Serum metabolites in tumour-bearing mice given metronidazole versus untreated mice

Mice carrying orthotopic pancreatic ductal adenocarcinoma received the antibiotic metronidazole in their drinking water at 1 mg/ml for three weeks, and their serum was compared with that of untreated tumour-bearing mice. Metronidazole kills anaerobic bacteria, which dominate the gut microbiota. Many circulating metabolites are made or modified by gut microbes, including trimethylamine N-oxide, which the liver forms from microbial trimethylamine and which this study links to anti-tumour immunity.

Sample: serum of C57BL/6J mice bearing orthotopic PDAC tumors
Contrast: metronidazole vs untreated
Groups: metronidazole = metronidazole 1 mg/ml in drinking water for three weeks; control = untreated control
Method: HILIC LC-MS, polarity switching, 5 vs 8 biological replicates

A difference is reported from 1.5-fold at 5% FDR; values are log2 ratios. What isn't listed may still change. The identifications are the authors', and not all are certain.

Of 204 compounds compared, 13 were higher and 13 lower in “metronidazole” than in “control”.

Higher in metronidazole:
{"compound": "Quinic acid", "log2 fold change": "+3.2", "same direction in": "5/5"}
{"compound": "Glucaric acid", "log2 fold change": "+2.4", "same direction in": "5/5"}
{"compound": "3-Coumaric acid", "log2 fold change": "+1.8", "same direction in": "5/5"}
{"compound": "N-Acetyltryptophan", "log2 fold change": "+1.5", "same direction in": "5/5"}
{"compound": "Glutathione", "log2 fold change": "+1.4", "same direction in": "5/5"}
{"compound": "Indoleacrylic acid", "log2 fold change": "+1.3", "same direction in": "5/5"}
{"compound": "S-Sulfocysteine", "log2 fold change": "+1.3", "same direction in": "5/5"}
{"compound": "2-Aminooctanoic acid", "log2 fold change": "+1.1", "same direction in": "5/5"}
{"compound": "Xanthosine", "log2 fold change": "+1.1", "same direction in": "5/5"}
{"compound": "N-Acetyltyrosine", "log2 fold change": "+1.0", "same direction in": "5/5"}
{"compound": "Indole-3-pyruvic acid", "log2 fold change": "+0.9", "same direction in": "5/5"}
{"compound": "Methionine sulfoxide", "log2 fold change": "+0.8", "same direction in": "5/5"}
{"compound": "Fructose", "log2 fold change": "+0.7", "same direction in": "5/5"}

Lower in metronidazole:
{"compound": "Trimethylamine N-oxide", "log2 fold change": -6.4, "same direction in": "5/5"}
{"compound": "Indoxyl sulfate", "log2 fold change": -6.3, "same direction in": "5/5"}
{"compound": "Hippuric acid", "log2 fold change": -5.4, "same direction in": "5/5"}
{"compound": "2-Oxindole", "log2 fold change": -5.2, "same direction in": "5/5"}
{"compound": "Methyl indole-3-acetate", "log2 fold change": -4.0, "same direction in": "5/5"}
{"compound": "3-Methylphenylacetic acid", "log2 fold change": -3.1, "same direction in": "5/5"}
{"compound": "Cystine", "log2 fold change": -1.4, "same direction in": "5/5"}
{"compound": "Nicotinamide N-oxide", "log2 fold change": -1.3, "same direction in": "5/5"}
{"compound": "Thymidine", "log2 fold change": -0.8, "same direction in": "5/5"}
{"compound": "1-Methylnicotinamide", "log2 fold change": -0.8, "same direction in": "5/5"}
{"compound": "Uracil", "log2 fold change": -0.8, "same direction in": "5/5"}
{"compound": "Carnosine", "log2 fold change": -0.8, "same direction in": "5/5"}
{"compound": "5,5-Dimethylhydantoin", "log2 fold change": -0.6, "same direction in": "5/5"}

The largest decreases are in compounds that depend on gut bacteria: trimethylamine N-oxide, indoxyl sulfate and 2-oxindole from tryptophan, and hippuric acid and 3-methylphenylacetic acid from aromatic compounds. Quinic acid, a dietary plant compound that gut microbes normally break down, rises most. These shifts are consistent with loss of gut microbial metabolism.